## mtre-1 (Uncharacterized protein mtre-1) in Caenorhabditis elegans

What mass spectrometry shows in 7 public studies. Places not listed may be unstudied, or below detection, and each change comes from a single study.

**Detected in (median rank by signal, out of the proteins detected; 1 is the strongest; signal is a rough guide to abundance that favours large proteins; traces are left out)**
• embryo; no. 620 of 1900 (1 study)
• whole organism; no. 1900 of 5100 (3 studies, 930 to 2300)
• dauer larva; no. 1700 of 3100 (1 study)

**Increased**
• whole Caenorhabditis elegans worms | ufd-3 mutant vs wild type | 6.1x (n=3)
• whole adult Caenorhabditis elegans worms fed E. coli HT115 | tif-1A RNAi vs control RNAi at adult day 12 | quantified only in tif-1A day 12 (n=5)
• whole wild-type Caenorhabditis elegans worms grown on E. coli | metformin (100 mM) vs untreated, in wild-type worms | 2.5x (n=3)

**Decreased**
• whole daf-2(e1370) mutant Caenorhabditis elegans larvae | L3 larvae (exiting dauer) vs dauer larvae | quantified only in dauer (n=3)